## Human salivary pellicle formed in situ for 3 minutes on bovine enamel [1-223 of 446]

The acquired pellicle is the thin protein film that forms within minutes when saliva contacts a tooth or restorative surface. Here, bovine enamel specimens were worn in the lower buccal sulcus of a healthy nonsmoking volunteer for 3 minutes over several consecutive rounds. The adsorbed proteins were then eluted, separated by gel electrophoresis, digested with trypsin in the gel and identified by tandem mass spectrometry against human sequences.

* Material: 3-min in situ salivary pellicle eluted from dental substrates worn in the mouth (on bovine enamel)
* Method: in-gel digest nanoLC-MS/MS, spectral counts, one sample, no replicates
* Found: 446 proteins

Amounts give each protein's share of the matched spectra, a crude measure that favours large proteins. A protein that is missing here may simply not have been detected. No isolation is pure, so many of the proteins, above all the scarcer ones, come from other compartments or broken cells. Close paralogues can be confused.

S100A9 [P06702]: 2.9%, usual location: secreted and cytoplasm; TGM3 [Q08188]: 2.4%, usual location: cytoplasm; S100A8 [P05109]: 2.4%, usual location: secreted and cytoplasm; LYZ [P61626]: 1.9%, usual location: secreted; ALB [P02768]: 1.7%, usual location: secreted; P4HB [P07237]: 1.2%, usual location: endoplasmic reticulum and melanosome; LTF [P02788]: 1.2%, usual location: secreted and cytoplasmic granule; MYH9 [P35579]: 0.95%, usual location: cytoplasm and cytoskeleton; CRNN [Q9UBG3]: 0.93%, usual location: cytoplasm; ZG16B [ZG16B_HUMAN]: 0.92%; ACTB/ACTG1 [P60709]: 0.9%, usual location: cytoplasm and cytoskeleton; KRT14 [P02533]: 0.87%, usual location: cytoplasm and nucleus; KRT5 [P13647]: 0.86%, usual location: cytoplasm; ANXA1 [P04083]: 0.85%, usual location: nucleus and cytoplasm; AMY1A [AMY1_HUMAN]: 0.83%; PDIA4 [P13667]: 0.78%, usual location: endoplasmic reticulum and melanosome; HSP90AA1 [P07900]: 0.74%, usual location: nucleus and cytoplasm; PIP [P12273]: 0.73%, usual location: secreted.
SERPINB1 [P30740]: 0.72%, usual location: secreted and cytoplasm; A2ML1 [A8K2U0]: 0.68%, usual location: secreted; SFN [P31947]: 0.67%, usual location: cytoplasm and nucleus; SPRR3 [Q9UBC9]: 0.66%, usual location: cytoplasm; HSPA5 [P11021]: 0.62%, usual location: endoplasmic reticulum and melanosome; DSP [P15924]: 0.62%, usual location: cell junction and desmosome; EZR [P15311]: 0.6%, usual location: apical cell membrane and cell projection; GAPDH [P04406]: 0.6%, usual location: cytoplasm and cytosol; KRT6A [P02538]: 0.6%; GBP6 [Q6ZN66]: 0.58%, usual location: cytoplasmic vesicle; SERPINB3 [P29508]: 0.57%, usual location: cytoplasm; PPIB [P23284]: 0.56%, usual location: virion and endoplasmic reticulum; KRT4 [P19013]: 0.54%; CAPN1 [P07384]: 0.53%, usual location: cytoplasm and cell membrane; CST1 [P01037]: 0.52%, usual location: secreted; ENO1 [P06733]: 0.52%, usual location: cytoplasm and cell membrane; KRT16 [P08779]: 0.52%; DSG1 [Q02413]: 0.5%, usual location: cell membrane and cell junction.
KRT76 [Q01546]: 0.49%; Immunoglobulin kappa light chain (P0DOX7): 0.49%, usual location: secreted and cell membrane; HSP90AB1 [P08238]: 0.49%, usual location: cytoplasm and melanosome; ECM1 [Q16610]: 0.48%, usual location: secreted and extracellular space; KRT13 [P13646]: 0.47%; Immunoglobulin gamma-1 heavy chain (P0DOX5): 0.45%, usual location: secreted and cell membrane; MPO [P05164]: 0.45%, usual location: lysosome; CSTB [P04080]: 0.45%, usual location: cytoplasm and nucleus; ALDOA [P04075]: 0.43%, usual location: cytoplasm and myofibril; FCGBP [Q9Y6R7]: 0.42%, usual location: secreted; SLPI [P03973]: 0.42%, usual location: secreted; C3 [P01024]: 0.41%, usual location: secreted and cell surface; SERPINB13 [Q9UIV8]: 0.41%, usual location: cytoplasm; FABP5 [Q01469]: 0.41%, usual location: cytoplasm and nucleus; PPIA [P62937]: 0.41%, usual location: cytoplasm and secreted; PIGR [P01833]: 0.41%, usual location: cell membrane and secreted; EEF1A1/EEF1A1P5 [P68104]: 0.39%, usual location: cytoplasm and nucleus; YWHAZ [P63104]: 0.39%, usual location: cytoplasm and melanosome.
SERPINB5 [P36952]: 0.36%, usual location: secreted and extracellular space; IGHA1 [P01876]: 0.36%, usual location: secreted and cell membrane; HSPA8 [P11142]: 0.36%, usual location: cytoplasm and melanosome; TXN [P10599]: 0.36%, usual location: nucleus and cytoplasm; TUBA1A [Q71U36]: 0.36%, usual location: cytoplasm and cytoskeleton; HSPB1 [P04792]: 0.35%, usual location: cytoplasm and nucleus; NCCRP1 [Q6ZVX7]: 0.35%, usual location: cytoplasm; TUBB2A [Q13885]: 0.34%, usual location: cytoplasm and cytoskeleton; TF [P02787]: 0.34%, usual location: secreted; MUC5B [Q9HC84]: 0.34%, usual location: secreted; PRDX1 [Q06830]: 0.34%, usual location: cytoplasm and melanosome; SPINK5 [Q9NQ38]: 0.33%, usual location: secreted; SPARCL1 [Q14515]: 0.33%, usual location: secreted and extracellular space; DSG3 [P32926]: 0.33%, usual location: cell membrane and cell junction; KLK10 [O43240]: 0.32%, usual location: secreted; HRNR [Q86YZ3]: 0.32%, usual location: cytoplasmic granule; VCP [P55072]: 0.32%, usual location: cytoplasm and cytosol; CSTA [P01040]: 0.32%, usual location: cytoplasm.
IQGAP1 [P46940]: 0.32%, usual location: cell membrane and nucleus; GSTP1 [P09211]: 0.32%, usual location: cytoplasm and mitochondrion; CALML3 [P27482]: 0.31%; BPIFA2 [Q96DR5]: 0.31%, usual location: secreted; NHERF1 [O14745]: 0.31%, usual location: cytoplasm and apical cell membrane; PLS3 [P13797]: 0.31%, usual location: cytoplasm; SBSN [Q6UWP8]: 0.3%, usual location: secreted; CALR [P27797]: 0.28%, usual location: endoplasmic reticulum and cytoplasm; AZGP1 [P25311]: 0.28%, usual location: secreted; CFL1 [P23528]: 0.28%, usual location: nucleus and cytoplasm; PRDX6 [P30041]: 0.28%, usual location: cytoplasm and lysosome; HSPA1A/HSPA1B [P0DMV8]: 0.28%, usual location: cytoplasm and nucleus; GSN [P06396]: 0.27%, usual location: cytoplasm and cytoskeleton; CRISP3 [P54108]: 0.27%, usual location: secreted; FAM129B [NIBL1_HUMAN]: 0.27%; CA6 [P23280]: 0.27%, usual location: secreted; CLIC1 [O00299]: 0.27%, usual location: nucleus and cytoplasm; PGD [P52209]: 0.26%, usual location: cytoplasm.
MGP [P08493]: 0.26%, usual location: secreted; LPO [P22079]: 0.26%, usual location: secreted and cytoplasm; HSP90B1 [P14625]: 0.26%, usual location: endoplasmic reticulum and sarcoplasmic reticulum lumen; SERPINB2 [P05120]: 0.26%, usual location: cytoplasm and secreted; IVL [P07476]: 0.25%, usual location: cytoplasm; AHNAK [Q09666]: 0.25%, usual location: nucleus; ANXA2 [P07355]: 0.25%, usual location: secreted and extracellular space; PRDX5 [P30044]: 0.24%, usual location: mitochondrion and cytoplasm; TAGLN2 [P37802]: 0.24%; PGK1 [P00558]: 0.24%, usual location: cytoplasm and cytosol; PKM [P14618]: 0.24%, usual location: cytoplasm and nucleus; TKT [P29401]: 0.23%; CAPN2 [P17655]: 0.23%, usual location: cytoplasm and cell membrane; ENDOU [P21128]: 0.23%, usual location: secreted; GDI2 [P50395]: 0.23%, usual location: cytoplasm and membrane; CAPNS1 [P04632]: 0.22%, usual location: cytoplasm and cell membrane; LDHA [P00338]: 0.22%, usual location: cytoplasm; CST4 [P01036]: 0.22%, usual location: secreted.
JUP [P14923]: 0.22%, usual location: cell junction and adherens junction; LEG1 [Q6P5S2]: 0.22%, usual location: secreted; CRABP2 [P29373]: 0.2%, usual location: cytoplasm and endoplasmic reticulum; NAGK [Q9UJ70]: 0.2%; PCBP1 [Q15365]: 0.2%, usual location: nucleus and cytoplasm; CST2 [P09228]: 0.2%, usual location: secreted; PLIN3 [O60664]: 0.2%, usual location: lipid droplet and endosome membrane; TPI1 [P60174]: 0.2%, usual location: cytoplasm; SRSF3 [P84103]: 0.2%, usual location: nucleus and cytoplasm; ACTN4 [O43707]: 0.2%, usual location: nucleus and cytoplasm; HNRNPK [P61978]: 0.2%, usual location: cytoplasm and nucleus; PEBP1 [P30086]: 0.19%, usual location: cytoplasm; ERO1A [Q96HE7]: 0.19%, usual location: endoplasmic reticulum and Golgi; LCN2 [P80188]: 0.19%, usual location: secreted and cytoplasmic granule lumen; PDIA6 [Q15084]: 0.19%, usual location: endoplasmic reticulum and cell membrane; YWHAE [P62258]: 0.19%, usual location: nucleus and cytoplasm; IL1RN [P18510]: 0.19%, usual location: secreted and cytoplasm; ARG1 [P05089]: 0.19%, usual location: cytoplasm and cytoplasmic granule.
HDGF [P51858]: 0.19%, usual location: nucleus and cytoplasm; QSOX1 [O00391]: 0.19%, usual location: Golgi and secreted; EEF2 [P13639]: 0.19%, usual location: cytoplasm and nucleus; CHMP4B [Q9H444]: 0.18%, usual location: cytoplasm and cytosol; SERPINA1 [P01009]: 0.18%, usual location: secreted and endoplasmic reticulum; DMBT1 [Q9UGM3]: 0.18%, usual location: secreted; RPL10A [P62906]: 0.18%, usual location: cytoplasm; SH3GL1 [Q99961]: 0.18%, usual location: cytoplasm and early endosome membrane; IGHG2 [P01859]: 0.18%, usual location: secreted and cell membrane; LCP1 [P13796]: 0.17%, usual location: cytoplasm and cytoskeleton; CAP1 [Q01518]: 0.17%, usual location: cell membrane; PDIA3 [P30101]: 0.17%, usual location: endoplasmic reticulum and melanosome; TMPRSS11D [O60235]: 0.17%, usual location: cell membrane and secreted; TPT1 [P13693]: 0.17%, usual location: cytoplasm; GCA [P28676]: 0.17%, usual location: cytoplasm and cytoplasmic granule membrane; GPI [P06744]: 0.17%, usual location: cytoplasm and secreted; B2M [P61769]: 0.17%, usual location: secreted and cell surface; CDC37 [Q16543]: 0.17%, usual location: cytoplasm.
KLK14 [Q9P0G3]: 0.16%, usual location: secreted and extracellular space; PFN1 [P07737]: 0.16%, usual location: cytoplasm and cytoskeleton; S100A11 [P31949]: 0.16%, usual location: cytoplasm and nucleus; EIF5A/EIF5A2 [P63241]: 0.16%, usual location: cytoplasm and nucleus; S100A7 [P31151]: 0.16%, usual location: cytoplasm and secreted; MYL6 [P60660]: 0.16%; UBA52/RPS27A/UBB/… [P62987]: 0.16%, usual location: cytoplasm and nucleus; KRT17 [Q04695]: 0.16%, usual location: cytoplasm; MSLN [Q13421]: 0.16%, usual location: cell membrane and Golgi; KPRP [Q5T749]: 0.16%, usual location: cytoplasm; TCN1 [P20061]: 0.16%, usual location: secreted; CAST [P20810]: 0.16%; PRKCSH [P14314]: 0.16%, usual location: endoplasmic reticulum; S100A2 [P29034]: 0.15%; IGLL5 [P0DOX8]: 0.15%, usual location: secreted and cell membrane; PRDX2 [P32119]: 0.15%, usual location: cytoplasm; ALDH3A1 [P30838]: 0.15%, usual location: cytoplasm; VPS4B [O75351]: 0.15%, usual location: late endosome membrane.
CES2 [O00748]: 0.15%, usual location: endoplasmic reticulum; DEFA1/DEFA3 [P59665]: 0.15%, usual location: secreted; GANAB [Q14697]: 0.15%, usual location: endoplasmic reticulum and Golgi; TXNL1 [O43396]: 0.15%, usual location: cytoplasm and nucleus; ARHGDIB [P52566]: 0.14%, usual location: cytoplasm and cytosol; SERPINB4 [P48594]: 0.14%, usual location: cytoplasm; NME2 [P22392]: 0.14%, usual location: cytoplasm and cell projection; CLCA4 [Q14CN2]: 0.14%, usual location: cell membrane and apical cell membrane; PABPC1 [P11940]: 0.14%, usual location: cytoplasm and stress granule; NPEPPS [P55786]: 0.14%, usual location: cytoplasm and cytosol; DSC2 [Q02487]: 0.14%, usual location: cell membrane and cell junction; YWHAB [P31946]: 0.14%, usual location: cytoplasm and melanosome; LGALS7 [P47929]: 0.14%, usual location: cytoplasm and nucleus; BPIFB1 [Q8TDL5]: 0.14%, usual location: secreted; FGB [P02675]: 0.14%, usual location: secreted; TPPP3 [Q9BW30]: 0.12%, usual location: cytoplasm and cytoskeleton; PA2G4 [Q9UQ80]: 0.12%, usual location: cytoplasm and nucleus; RPSA [P08865]: 0.12%, usual location: cell membrane and cytoplasm.
PPP1R7 [Q15435]: 0.12%, usual location: nucleus; OSTF1 [Q92882]: 0.12%, usual location: cytoplasm; CBR1 [P16152]: 0.12%, usual location: cytoplasm; KRT78 [Q8N1N4]: 0.12%; IGHM [P01871]: 0.12%, usual location: secreted and cell membrane; PRTN3 [P24158]: 0.12%, usual location: cytoplasmic granule and secreted; APOA1 [P02647]: 0.12%, usual location: secreted; SRSF1 [Q07955]: 0.12%, usual location: cytoplasm and nucleus; HMGB1 [P09429]: 0.12%, usual location: nucleus and chromosome; IGLC2/IGLC3 [P0DOY2]: 0.11%, usual location: secreted and cell membrane; NDRG1 [Q92597]: 0.11%, usual location: cytoplasm and cytosol; DSC1 [Q08554]: 0.11%, usual location: cell membrane and cell junction; CST3 [P01034]: 0.11%, usual location: secreted; ADH7 [P40394]: 0.11%, usual location: cytoplasm; TUBB4B [P68371]: 0.11%, usual location: cytoplasm and cytoskeleton; H2BC3/H2BC4/H2BC5/… [P33778]: 0.11%, usual location: nucleus and chromosome; RPL12 [P30050]: 0.11%, usual location: cytoplasm; BPIFB2 [Q8N4F0]: 0.11%, usual location: secreted.
MYL12A [P19105]: 0.11%; CTSD [P07339]: 0.11%, usual location: lysosome and melanosome; KRT77 [Q7Z794]: 0.11%; IGKC [P01834]: 0.11%, usual location: secreted and cell membrane; PLBD1 [Q6P4A8]: 0.1%, usual location: lysosome; PDCD5 [O14737]: 0.1%; CST5 [P28325]: 0.1%, usual location: secreted; MUC7 [Q8TAX7]: 0.1%, usual location: secreted; RAB10 [P61026]: 0.1%, usual location: cytoplasmic vesicle membrane and Golgi; NSFL1C [Q9UNZ2]: 0.1%, usual location: nucleus and Golgi; FLG2 [Q5D862]: 0.1%, usual location: cytoplasm and cytoplasmic granule; Immunoglobulin alpha-2 heavy chain (P0DOX2): 0.1%, usual location: secreted and cell membrane; TPM4 [P67936]: 0.1%, usual location: cytoplasm and cytoskeleton; SCP2 [NLTP_HUMAN]: 0.1%; LCN1 [P31025]: 0.1%, usual location: secreted; CMPK1 [P30085]: 0.1%, usual location: nucleus and cytoplasm; IL18 [Q14116]: 0.1%, usual location: cytoplasm and cytosol; H4C1 [P62805]: 0.1%, usual location: nucleus and chromosome.
AIF1L [Q9BQI0]: 0.1%, usual location: cytoplasm and cytoskeleton; FAM25A/FAM25C/FAM25G [B3EWG3]: 0.1%; NACA [E9PAV3]: 0.1%, usual location: cytoplasm and nucleus; PITPNA [Q00169]: 0.1%, usual location: cytoplasm and nucleus; SPRR1A [P35321]: 0.091%, usual location: cytoplasm; DDX39B [Q13838]: 0.091%, usual location: nucleus and cytoplasm; DCD [P81605]: 0.091%, usual location: secreted and membrane.

Alongside classic salivary secretory proteins such as lysozyme, lactotransferrin, alpha-amylase, prolactin-inducible protein, cystatin-SN and ZG16B, the film carries many proteins from shed oral epithelium, including the mucosal keratins 4 and 13, cornulin, SPRR3 and transglutaminase 3. The neutrophil proteins S100A8, S100A9 and myeloperoxidase point to a contribution from oral leukocytes. Albumin and immunoglobulin chains reflect serum-derived components of saliva, such as gingival crevicular fluid.